== BT_0702 Chloramphenicol acetyltransferase (CAT-III), Bacteroides thetaiotaomicron ==

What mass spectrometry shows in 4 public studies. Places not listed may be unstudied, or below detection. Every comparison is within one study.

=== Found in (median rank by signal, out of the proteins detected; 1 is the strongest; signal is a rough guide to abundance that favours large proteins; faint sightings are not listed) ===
cultured cells: #1100 of 2000 (3 studies, 740 to 1600)
cultured cells (Bacteroides thetaiotaomicron with Agathobacter rectalis): #1200 of 2000 (1 study)

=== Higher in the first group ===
egg-white protein vs glucose as sole carbon source [Bacteroides thetaiotaomicron VPI-5482 cultures in minimal medium]: 2.7x (n=3)
soy protein vs glucose as sole carbon source [Bacteroides thetaiotaomicron VPI-5482 cultures in minimal medium]: 2.6x (n=3)